## PA2812 (Probable ATP-binding component of ABC transporter), Pseudomonas aeruginosa

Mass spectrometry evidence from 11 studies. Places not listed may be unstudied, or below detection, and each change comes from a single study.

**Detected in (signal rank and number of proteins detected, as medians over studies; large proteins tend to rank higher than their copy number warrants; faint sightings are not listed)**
- cultured cells (Pseudomonas aeruginosa with Pseudomonas phage WCHPA-P1)  #770 of 3400 (1 study)
- cultured cells (Pseudomonas aeruginosa with Pseudomonas phage phiKZ)  #1100 of 3000 (2 studies, 1000 to 1200)
- cultured cells  #1300 of 3100 (8 studies, middle half 1100 to 1500)
- intracellular in epithelial cells (Pseudomonas aeruginosa with Homo sapiens)  #2900 of 4200 (1 study)

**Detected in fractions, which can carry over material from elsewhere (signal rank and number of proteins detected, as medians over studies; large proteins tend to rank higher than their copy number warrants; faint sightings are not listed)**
- cultured cells, extracellular vesicles  #390 of 1800 (1 study)

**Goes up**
- carbenicillin (4 h) vs untreated 4 h control, in Pseudomonas aeruginosa clinical isolate LESB58 grown in cation-adjusted Mueller-Hinton broth: 1.8-fold (n=4)
- oxaborole-resistant mutant 5 vs wild type, in Pseudomonas aeruginosa cultured in LB medium to early stationary phase: 9.4-fold (n=4)
- oxaborole-resistant mutant 7 vs wild type, in Pseudomonas aeruginosa cultured in LB medium to early stationary phase: 10-fold (n=4)
- oxaborole-resistant mutant 10 vs wild type, in Pseudomonas aeruginosa cultured in LB medium to early stationary phase: 2.7-fold (n=4)
- oxaborole-resistant mutant 11 vs wild type, in Pseudomonas aeruginosa cultured in LB medium to early stationary phase: 8.5-fold (n=4)